## Mphosph9 M-phase phosphoprotein 9, Mus musculus

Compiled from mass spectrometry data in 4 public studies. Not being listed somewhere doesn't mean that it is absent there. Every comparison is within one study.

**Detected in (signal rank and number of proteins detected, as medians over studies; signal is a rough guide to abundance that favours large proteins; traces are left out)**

CD8+ T cells: no. 4100 of 6800 (1 study)

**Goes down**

Myc knockout vs control, in splenic follicular B cells from mice, sorted and activated in culture with anti-IgM and IL-4 for 24 h: 8.1-fold (n=3)

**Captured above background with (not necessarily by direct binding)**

PSD95 intrabody-TurboID vs control TurboID, in biotinylated proteins captured from hippocampal CA1 pyramidal neurons of mice: quantified only in PSD95-TurboID (n=4)
Homer1 intrabody-TurboID vs control TurboID, in biotinylated proteins captured from hippocampal CA1 pyramidal neurons of mice: quantified only in Homer1-TurboID (n=4)

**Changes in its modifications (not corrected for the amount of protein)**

S549 phosphorylation (A6H5Y1): ruxolitinib and EPO vs EPO alone, wild-type JAK2, in mouse Ba/F3 pro-B cells expressing JAK2: quantified only in WT RUX+EPO (n=4)
S749 phosphorylation (A6H5Y1): EPO vs untreated, wild-type JAK2, in mouse Ba/F3 pro-B cells expressing JAK2: quantified only in WT EPO (n=4)
S749 phosphorylation (A6H5Y1): ruxolitinib and EPO vs EPO alone, wild-type JAK2, in mouse Ba/F3 pro-B cells expressing JAK2: quantified only in WT EPO (n=4)